# CYP4B1 – Cytochrome P450 family 4 subfamily B member 1 in Sus scrofa [A0A287AJX4]

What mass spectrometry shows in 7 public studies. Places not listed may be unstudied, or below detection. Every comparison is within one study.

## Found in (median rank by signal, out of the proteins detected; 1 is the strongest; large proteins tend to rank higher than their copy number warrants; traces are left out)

- blood plasma [rank 380 of 1000 (1 study)]
- vocal fold [rank 950 of 1600 (1 study)]
- lung [rank 1600 of 4200 (2 studies, 460 to 2700)]
- lung [rank 1700 of 4600 (1 study)]
- lung upper lobe [rank 1500 of 2900 (1 study)]
- lung lower lobe [rank 1800 of 3200 (1 study)]
- pancreatic ductal organoids [rank 5500 of 8300 (1 study)]